Title: Library-matched metabolites of Pseudomonas aeruginosa PAO1 grown in Romling artificial sputum medium

The reference strain PAO1 of Pseudomonas aeruginosa, the main bacterial pathogen in cystic fibrosis lungs, was grown without shaking in 24-well plates for 72 hours at 37 °C in the Romling formulation of artificial sputum medium. This medium imitates cystic fibrosis mucus and includes 0.5% porcine gastric mucin, a crude commercial material that also supplies iron and other small molecules. Whole cultures were extracted and analysed by reversed-phase LC-MS/MS in positive mode, and compounds were named by matching fragment spectra to reference libraries.

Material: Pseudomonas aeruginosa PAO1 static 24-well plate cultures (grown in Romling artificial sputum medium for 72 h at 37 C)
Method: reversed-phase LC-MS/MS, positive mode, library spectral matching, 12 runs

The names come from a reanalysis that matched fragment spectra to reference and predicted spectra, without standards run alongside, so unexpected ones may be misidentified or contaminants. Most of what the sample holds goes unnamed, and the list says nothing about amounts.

Phenazine-1-carboxamide: seen in 12 of 12 runs; Pyocyanin: seen in 12 of 12 runs; 2-Heptyl-3-hydroxy-4(1H)-quinolone: seen in 3 of 12 runs; Pseudane V: seen in 3 of 12 runs.

The matches are P. aeruginosa secondary metabolites from two families: the redox-active phenazines pyocyanin and phenazine-1-carboxamide, and the 2-alkyl-4-quinolones, including the quorum-sensing signal PQS and its shorter-chain relative pseudane V. Both phenazines were matched in every culture, while the quinolones were matched in only a few. Spectral matching recovers only a small subset of what a culture contains, so a compound that is not detected here may still be present.